PSMD4 26S proteasome non-ATPase regulatory subunit 4, Bos taurus

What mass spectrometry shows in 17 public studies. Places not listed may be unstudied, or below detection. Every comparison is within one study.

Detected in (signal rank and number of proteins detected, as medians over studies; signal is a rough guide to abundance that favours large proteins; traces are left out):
- cumulus cells	no. 230 of 2100 (1 study)
- 8-12 cell embryo	no. 410 of 1600 (1 study)
- myoblasts	no. 810 of 4800 (1 study)
- MDBK cells	no. 760 of 3100 (1 study)
- corpus luteum	no. 570 of 1700 (1 study)
- MDBK cells (Bos taurus with Caprine alphaherpesvirus 1)	no. 820 of 3100 (1 study)
- 4-6 cell embryo	no. 650 of 1600 (1 study)
- testis	no. 1100 of 4400 (1 study)
- rumen epithelium	no. 950 of 3000 (1 study)
- endometrial epithelial cells	no. 730 of 1700 (1 study)
- blastocyst	no. 850 of 2200 (2 studies, 690 to 1000)
- granulosa cells	no. 1200 of 4100 (1 study)
- anterior pituitary	no. 1200 of 3800 (1 study)
- submandibular gland	no. 1200 of 3100 (1 study)
- kidney	no. 1600 of 5200 (1 study)
- sperm	no. 1400 of 2100 (2 studies, 1100 to 1600)
- arcuate nucleus	no. 1900 of 4300 (1 study)

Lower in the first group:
- estrous cycle day >18 vs day 13-17 (regression), in corpus luteum of German Fleckvieh dairy cows: 2× (n=8)

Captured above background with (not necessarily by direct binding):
- MCP21 (anti-alpha2) pull-down vs OX8 control antibody pull-down, in immunoprecipitates from bovine testis: 4.8× (n=4)
- anti-alpha4s pull-down vs OX8 control antibody pull-down, in immunoprecipitates from bovine testis: 3.1× (n=4)